**Oryza sativa Os02g0158400 (Chain C, Structure Of The Plant Transcriptional Regulator Pbf-2) [B9F2V0]**

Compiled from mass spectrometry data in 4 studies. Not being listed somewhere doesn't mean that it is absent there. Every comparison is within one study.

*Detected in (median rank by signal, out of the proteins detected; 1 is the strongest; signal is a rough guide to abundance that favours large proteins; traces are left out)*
* cultured cells: #850 of 1900 (1 study)
* shoot: #2400 of 4300 (1 study)
* shoot (Oryza sativa with Rhizoctonia solani): #2500 of 4300 (1 study)
* leaf: #4300 of 7700 (2 studies, 4000 to 4600)
* seed: #3900 of 6000 (1 study)